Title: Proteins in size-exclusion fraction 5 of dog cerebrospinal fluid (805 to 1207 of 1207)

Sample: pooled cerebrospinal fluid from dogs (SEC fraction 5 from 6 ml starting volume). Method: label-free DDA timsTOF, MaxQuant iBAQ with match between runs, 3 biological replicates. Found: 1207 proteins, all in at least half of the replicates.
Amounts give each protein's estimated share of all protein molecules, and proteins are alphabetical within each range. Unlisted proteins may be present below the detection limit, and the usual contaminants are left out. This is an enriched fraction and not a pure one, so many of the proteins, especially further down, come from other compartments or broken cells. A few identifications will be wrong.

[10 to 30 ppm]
ADAM metallopeptidase with thrombospondin type 1 motif 1 (ADAMTS1); ADP ribosylation factor 4 (ARF4); Asporin (ASPN); Hexosyltransferase (B3GNT9); Betaine--homocysteine S-methyltransferase (BHMT); Calcium/calmodulin-dependent protein kinase (CAMK2G); Cerebellin 4 precursor (CBLN4); Uncharacterized protein (CEACAM1); Hyaluronoglucosaminidase (CEMIP); Carbohydrate sulfotransferase (CHST12); Coactosin like F-actin binding protein 1 (COTL1); Carboxypeptidase X, M14 family member 1 (CPXM1); Uncharacterized protein (CRB2); Cysteine rich protein 2 (CRIP2); Procathepsin L (CTSL); Dachsous cadherin-related 1 (DCHS1); Dicarbonyl and L-xylulose reductase (DCXR); Deoxyribonuclease (DNASE1L1).
Ephrin B2 (EFNB2); Ectonucleoside triphosphate diphosphohydrolase 5 (inactive) (ENTPD5); Receptor protein-tyrosine kinase (EPHA2); Family with sequence similarity 234 member A (FAM234A); F-box protein 2 (FBXO2); Fibroblast growth factor receptor (FGFR4); Ferric chelate reductase 1 like (FRRS1L); Polypeptide N-acetylgalactosaminyltransferase (GALNT7); Guanine nucleotide-binding protein subunit gamma (GNG12); Heat shock protein family A (Hsp70) member 8 (HSPA8); Intercellular adhesion molecule 5 (ICAM5); Integrin subunit alpha L (ITGAL); Leucine rich repeat LGI family member 2 (LGI2); Uncharacterized protein (LOC100855871); Elongation factor 1-alpha (LOC102155289); Alpha-amylase (LOC479922); alpha-1,2-Mannosidase (LOC480667); Uncharacterized protein (LOC490399).
Lymphocyte antigen 6 family member H (LY6H); Matrix remodeling-associated protein 8 (MXRA8); Alpha-galactosidase (NAGA); NIF3-like protein 1 (NIF3L1); Nucleoside diphosphate kinase A (NME1); Neuropilin (NRP1); Programmed cell death 1 ligand 2 (PDCD1LG2); ATP-dependent 6-phosphofructokinase (PFKL); Serine/threonine-protein phosphatase PP1-beta catalytic subunit (PPP1CB/PPP1CC/PPP1CA); Protein-tyrosine-phosphatase (PTPRM); Protein tyrosine phosphatase receptor type N2 (PTPRN2); Glutaminyl-peptide cyclotransferase (QPCT); Ras-related protein Rab-1A (RAB1A); C-terminal peptide (SCG5); Semaphorin 3G (SEMA3G); Serpin family E member 2 (SERPINE2); Solute carrier family 12 member 2 (SLC12A2); Monocarboxylate transporter 1 (SLC16A1).
Stress induced phosphoprotein 1 (STIP1); Thioredoxin domain containing 5 (TXNDC5); UTP--glucose-1-phosphate uridylyltransferase (UGP2); Vimentin (VIM); Protein Wnt (WNT6).

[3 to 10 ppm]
Uncharacterized protein (A0A5F4BXW0); UBC core domain-containing protein (A0A5F4CG44); Ig-like domain-containing protein (A0A5F4DCA5); Alpha-1,4-N-acetylglucosaminyltransferase (A4GALT); AB hydrolase-1 domain-containing protein (ABHD14A); Actinin alpha 1 (ACTN1); Alpha-centractin (ACTR1A); Actin-like protein 3 (ACTR3); Disintegrin and metalloproteinase domain-containing protein 10 (ADAM10); ADAM metallopeptidase domain 22 (ADAM22); ADAM metallopeptidase with thrombospondin type 1 motif 13 (ADAMTS13); ADAM metallopeptidase with thrombospondin type 1 motif 4 (ADAMTS4); Adhesion G protein-coupled receptor G6 (ADGRG6); Adhesion G protein-coupled receptor L3 (ADGRL3); Adhesion G protein-coupled receptor V1 (ADGRV1); Adiponectin N (ADIN); Aldo_ket_red domain-containing protein (AKR7L); Angiomotin like 2 (AMOTL2); Angiopoietin like 3 (ANGPTL3).
Anthrax toxin receptor (ANTXR2); Annexin (ANXA3); Annexin (ANXA6); AP complex subunit beta (AP2B1); Arginase (ARG1); ADP ribosylation factor like GTPase 3 (ARL3); NAD(P)(+)--arginine ADP-ribosyltransferase (ART3); Astrotactin 1 (ASTN1); Activating transcription factor 6 beta (ATF6B); Sodium/potassium-transporting ATPase subunit beta (ATP1B3); ATP synthase F(1) complex catalytic subunit beta, mitochondrial (ATP5F1B); Branched-chain-amino-acid aminotransferase (BCAT1); Bleomycin hydrolase (BLMH); ADP-ribosyl cyclase/cyclic ADP-ribose hydrolase (BST1); Chromosome 17 C1orf68 homolog (C17H1orf68); Calcium voltage-gated channel auxiliary subunit alpha2delta 2 (CACNA2D2); Calcium voltage-gated channel auxiliary subunit alpha2delta 3 (CACNA2D3); Cell adhesion molecule 2 (CADM2); Cullin associated and neddylation dissociated 1 (CAND1).
T-complex protein 1 subunit delta (CCT4); Cadherin 4 (CDH4); Cadherin EGF LAG seven-pass G-type receptor 2 (CELSR2); Chordin (CHRD); Carbohydrate sulfotransferase (CHST10); Hexosyltransferase (CHSY3); C-type lectin domain containing 14A (CLEC14A); Chloride intracellular channel protein (CLIC6); Contactin 3 (CNTN3); Contactin associated protein family member 4 (CNTNAP4); Cochlin (COCH); Collagen type V alpha 1 chain (COL5A1); Collagen type VII alpha 1 chain (COL7A1); Cathepsin H (CTSH); Apolipoprotein E4 (D5G335); Ig-like domain-containing protein (DLA-DRA); Aspartyl aminopeptidase (DNPEP); Dipeptidyl peptidase 4 (DPP4); Dipeptidyl peptidase like 6 (DPP6).
Dystonin (DST); Ig-like domain-containing protein (E2RTC1); Ethylmalonyl-CoA decarboxylase 1 (ECHDC1); Elongation factor 1-gamma (EEF1G); EF-hand calcium binding domain 14 (EFCAB14); EH domain containing 1 (EHD1); RNA helicase (EIF4A2); Eukaryotic translation initiation factor 6 (EIF6); Inositol-3-phosphate synthase 1 (ELL); Receptor protein-tyrosine kinase (EPHA7); EPH receptor B6 (EPHB6); Aminopeptidase (ERAP1); S-formylglutathione hydrolase (ESD); Exostosin-1 (EXT1); Exostosin glycosyltransferase 2 (EXT2); Junctional adhesion molecule 1 (F11R); Fatty acid binding protein 3 (FABP3); FAM20B glycosaminoglycan xylosylkinase (FAM20B); Fibroblast activation protein alpha (FAP).
FAT atypical cadherin 4 (FAT4); Low affinity immunoglobulin gamma Fc region receptor III-A (FCGR3A); Fibroblast growth factor receptor 2 (FGFR2); Fibroblast growth factor receptor (FGFR3); Peptidylprolyl isomerase (FKBP1A); Filamin C (FLNC); Fibronectin leucine rich transmembrane protein 2 (FLRT2); Vascular endothelial growth factor receptor 3 (FLT4); Glucosidase alpha, acid (GAA); G protein subunit alpha 13 (GNA13); Guanine nucleotide-binding protein G(i) subunit alpha-2 (GNAI2); Glucosamine-6-phosphate isomerase (GNPDA1); Glucosamine (N-acetyl)-6-sulfatase (gns); Glutathione-disulfide reductase (GSR); Histone H2A (H2AC7); Histidine ammonia-lyase (HAL); Hyaluronan and proteoglycan link protein 1 (HAPLN1); Hyaluronan and proteoglycan link protein 2 (HAPLN2); Hyaluronan and proteoglycan link protein 3 (HAPLN3).
Uncharacterized protein (HAVCR1); Uncharacterized protein (HMCN2); Hypoxanthine-guanine phosphoribosyltransferase (HPRT1); HRas proto-oncogene, GTPase (HRAS); HATPase_c domain-containing protein (HSP90AB1); Heat shock 70 kDa protein 1 (HSPA1); Heat shock 70 kDa protein 4 (HSPA4); 60 kDa chaperonin (HSPD1); Isocitrate dehydrogenase (IDH1); IFI30 lysosomal thiol reductase (IFI30); Intraflagellar transport 22 (IFT22); Intraflagellar transport 27 (IFT27); Intraflagellar transport 74 (IFT74); Insulin-like growth factor-binding protein 4 (IGFBP4); Immunoglobulin superfamily member 1 (IGSF1); Immunoglobulin superfamily member 8 (IGSF8); Interleukin 1 receptor type 2 (IL1R2); Interleukin 34 (IL34); Integrin subunit alpha 7 (ITGA7).
Integrin beta (ITGB1); Integrin subunit beta like 1 (ITGBL1); Junction plakoglobin (JUP); KIAA0319 like (KIAA0319L); KIAA1549; Karyopherin subunit beta 1 (KPNB1); Lipocln_cytosolic_FA-bd_dom domain-containing protein (LCNL1); LRRCT domain-containing protein (LGI1); Hepatic triacylglycerol lipase (LIPC); Uncharacterized protein (LOC111094052); 2-phospho-D-glycerate hydro-lyase (LOC476315); Lysyl oxidase homolog (LOXL3); LDL receptor related protein 8 (LRP8); Leucine rich repeat containing 17 (LRRC17); Leukotriene A(4) hydrolase (LTA4H); Myelin associated glycoprotein (MAG); Mannan binding lectin serine peptidase 2 (MASP2); Myoglobin (MB); Malic enzyme (ME1).
Beta-1,4-mannosyl-glycoprotein 4-beta-N-acetylglucosaminyltransferase (MGAT3); MIA SH3 domain ER export factor 3 (MIA3); Multimerin 2 (MMRN2); Macrophage scavenger receptor 1 (MSR1); Macrophage stimulating 1 (MST1); Matrix remodeling associated 5 (MXRA5); Myosin-9 (MYH9); Uncharacterized protein (MYL6); Protein NDNF (NDNF); N-myc downstream-regulated gene 1 protein (NDRG1); [Heparan sulfate]-glucosamine N-sulfotransferase (NDST1); NIMA related kinase 9 (NEK9); Neuroligin 3 (NLGN3); Nucleoside diphosphate kinase B (NME2); Neuropilin (NRP2); Nucleobindin 2 (NUCB2); Olfactomedin like 2A (OLFML2A); Maillard deglycase (PARK7); Protocadherin 7 (PCDH7).
Uncharacterized protein (PCDHA13); Programmed cell death 6 (PDCD6); Programmed cell death 6 interacting protein (PDCD6IP); Protein disulfide-isomerase (PDIA3); 6-phosphogluconate dehydrogenase, decarboxylating (PGD); Phosphoglucomutase 1 (PGM1); PITH domain containing 1 (PITHD1); Phospholipase B-like (PLBD1); Phospholipase B-like (PLBD2); Phosphoinositide phospholipase C (PLCD1); Prepronociceptin (PNOC); Purine nucleoside phosphorylase (PNP); Podocalyxin (PODXL); Protein phosphatase 2 scaffold subunit Aalpha (PPP2R1A); Peroxiredoxin-1 (PRDX1); Prominin 1 (PROM1); Prostaglandin F2 receptor inhibitor (PTGFRN); 15-oxoprostaglandin 13-reductase (PTGR1); Uncharacterized protein (PTK7).
Protein-tyrosine-phosphatase (PTPRC); Alpha-1,4 glucan phosphorylase (PYGB); Sulfhydryl oxidase (QSOX2); Ribonuclease A B1 (RAB1); Ras-related protein Rab-14 (RAB14); Ras-related protein Rab-2A (RAB2A); Uncharacterized protein (RAP1B); Uncharacterized protein (RNASET2); Large ribosomal subunit protein uL14 (RPL23); Semaphorin 3B (SEMA3B); Semaphorin 4D (SEMA4D); Semaphorin 5A (SEMA5A); Serpin family B member 6 (SERPINB6); Epsilon-sarcoglycan (SGCE); Uncharacterized protein (SIRPA); Amino acid transporter (SLC1A3); Solute carrier family 2 member 12 (SLC2A12); SLC30A1 (SLC30A1); Solute carrier family 39 member 10 (SLC39A10).
Na(+)/H(+) exchange regulatory cofactor NHE-RF (SLC9A3R1); Assembly protein 180-3 splice variant 2 (SNAP91); Serine peptidase inhibitor, Kunitz type 2 (SPINT2); SPARC (osteonectin), cwcv and kazal like domains proteoglycan 1 (SPOCK1); Sorcin (SRI); SCO-spondin (SSPO); ST8 alpha-N-acetyl-neuraminide alpha-2,8-sialyltransferase 3 (ST8SIA3); ST8 alpha-N-acetyl-neuraminide alpha-2,8-sialyltransferase 4 (ST8SIA4); Sulfatase 2 (SULF2); Sushi domain containing 5 (SUSD5); CCT-alpha (TCP1); Transforming growth factor beta (TGFB2); Transmembrane protein 132B (TMEM132B); Transmembrane protein 132D (TMEM132D); Transmembrane protein 132E (TMEM132E); Torsin (TOR1B); Triosephosphate isomerase (TPI1); Tropomyosin 2 (TPM2); Tetratricopeptide repeat domain 7B (TTC7B).
Tubulin beta chain (TUBB2A); Ubiquitin carboxyl-terminal hydrolase (UCHL1); UDP-glucose glycoprotein glucosyltransferase 1 (UGGT1); WW domain binding protein 2 (WBP2); WD repeat domain 1 (WDR1).

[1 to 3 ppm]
Adhesion G protein-coupled receptor B2 (ADGRB2); S-(hydroxymethyl)glutathione dehydrogenase (ADH5); Aldo_ket_red domain-containing protein (AKR1B1); Annexin A4 (ANXA4); APC regulator of WNT signaling pathway (APC); H(+)-transporting two-sector ATPase (ATP6V1A); V-type proton ATPase subunit H (ATP6V1H); Macrophage-capping protein (CAPG); Calcium-activated neutral proteinase 1 (CAPN1); F-actin-capping protein subunit beta (CAPZB); T-complex protein 1 subunit gamma (CCT3); CD48 molecule (CD48); CD55 molecule (CD55); Hsp90 chaperone protein kinase-targeting subunit (CDC37); Cadherin related 23 (CDH23); Chloride intracellular channel protein (CLIC4); Collagen type XVI alpha 1 chain (COL16A1); Cytochrome c (CYCS); Dimethylargininase (DDAH2); Dynein cytoplasmic 1 heavy chain 1 (DYNC1H1); Dynein light chain roadblock (DYNLRB1); Dysferlin (DYSF); Receptor protein-tyrosine kinase (EGFR); EH domain containing 2 (EHD2); EH domain containing 3 (EHD3); 2-phospho-D-glycerate hydro-lyase (ENO3); Uncharacterized protein (FCGBP).
Four and a half LIM domains 1 (FHL1); Flotillin (FLOT1); Fraser extracellular matrix complex subunit 1 (FRAS1); Rab GDP dissociation inhibitor beta (GDI2); Golgi apparatus protein 1 (GLG1); Glutamine synthetase (GLUL); G protein subunit alpha i1 (GNAI1); G protein subunit beta 4 (GNB4); G protein-coupled receptor class C group 5 member B (GPRC5B); Heat shock protein family A (Hsp70) member 2 (HSPA2); Heat shock protein beta-1 (HSPB1); Intercellular adhesion molecule 1 (ICAM1); Intraflagellar transport protein 122 homolog (IFT122); Intraflagellar transport 172 (IFT172); WD_REPEATS_REGION domain-containing protein (IFT80); Intraflagellar transport 81 (IFT81); Insulin-like growth factor-binding protein 3 (IGFBP3); Immunoglobulin superfamily member 10 (IGSF10); Tyrosine-protein kinase receptor (INSR); IQ motif containing GTPase activating protein 1 (IQGAP1); Integrin subunit alpha 1 (ITGA1); Lebercilin LCA5 (LCA5); Transaldolase (LOC475937); Uncharacterized protein (LOC491817); LDL receptor related protein 2 (LRP2); Alcohol dehydrogenase (NASP); [Heparan sulfate]-glucosamine N-sulfotransferase (NDST2).
Neural EGFL like 1 (NELL1); COesterase domain-containing protein (NLGN4X); Neuroplastin (NPTN); 5-nucleotidase ecto (NT5E); Tyrosine-protein kinase receptor (NTRK3); Prolyl 4-hydroxylase subunit beta (P4HB); Protocadherin 10 (PCDH10); Protocadherin 17 (PCDH17); Procollagen C-endopeptidase enhancer 2 (PCOLCE2); Profilin (PFN1); Plexin B3 (PLXNB3); POF1B actin binding protein (POF1B); Protein kinase cAMP-dependent type I regulatory subunit alpha (PRKAR1A); Protein tyrosine phosphatase receptor type N (PTPRN); Pancreatic ribonuclease (RAC1); GTP-binding nuclear protein Ran (RAN); Ras homolog family member G (RHOG); 2-iminobutanoate/2-iminopropanoate deaminase (RIDA); Roundabout guidance receptor 4 (ROBO4); Dolichyl-diphosphooligosaccharide--protein glycosyltransferase subunit 2 (RPN2); Signal peptide, CUB domain and EGF like domain containing 1 (SCUBE1); Semaphorin 4B (SEMA4B); Serpin family B member 1 (SERPINB1); Solute carrier family 22 member 6 (SLC22A6); Glucose transporter type 1, erythrocyte/brain (SLC2A1); Solute carrier family 2, facilitated glucose transporter member 3 (SLC2A3); Slit guidance ligand 1 (SLIT1).
Syntrophin beta 1 (SNTB1); Sortilin related VPS10 domain containing receptor 3 (SORCS3); Sorbitol dehydrogenase (SORD); Syntaxin binding protein 3 (STXBP3); Thrombomodulin (THBD); Thrombospondin type 1 domain containing 7A (THSD7A); ATP-dependent dihydroxyacetone kinase (TKFC); Intraflagellar transport protein 56 (TTC26); Vesicle amine transport 1 like (VAT1L); Tyrosine-protein kinase Yes (YES1).

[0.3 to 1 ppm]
Uncharacterized protein (A0A5F4BYJ5); Activator of HSP90 ATPase activity 1 (AHSA1); Delta-aminolevulinic acid dehydratase (ALAD); Rho GTPase activating protein 1 (ARHGAP1); ASXL transcriptional regulator 1 (ASXL1); Calcium binding protein 39 (CAB39); F-actin-capping protein subunit alpha-2 (CAPZA2); 2,3-cyclic-nucleotide 3-phosphodiesterase (CNP); C-type lectin domain-containing protein (DGCR2); Dihydrolipoyllysine-residue succinyltransferase component of 2-oxoglutarate dehydrogenase complex, mitochondrial (DLST); Desmocollin type 2 (DSC2); Desmoglein 2 (DSG2); Cytoplasmic dynein 2 heavy chain 1 (DYNC2H1); Ephrin B1 (EFNB1); Fermitin family member 3 (FERMT3); Fibronectin type III domain containing 1 (FNDC1); Hyaluronan and proteoglycan link protein 4 (HAPLN4); Kinesin-like protein (KIF5B); Laminin subunit alpha 3 (LAMA3); Uncharacterized protein (LOC483211); Nuclear distribution protein C homolog (NUDC); NACHT and WD repeat domain containing 1 (NWD1); ATP-dependent 6-phosphofructokinase, muscle type (PFKM).
6-phosphofructokinase (PFKP); Phosphatidylinositol 4-kinase alpha (PI4KA); Slit guidance ligand 2 (SLIT2); SLIT and NTRK like family member 4 (SLITRK4); Transgelin (TAGLN2); Receptor protein-tyrosine kinase (TIE1); Talin 1 (TLN1); Twinfilin actin binding protein 1 (TWF1); Receptor protein-tyrosine kinase (TYRO3); WD repeat domain 19 (WDR19).

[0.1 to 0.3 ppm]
Filamin B (FLNB); GET3; Ion_trans domain-containing protein (GLTP); Kinesin-like protein (KIF3A); RuvB-like helicase (RUVBL1); Septin (SEPTIN7).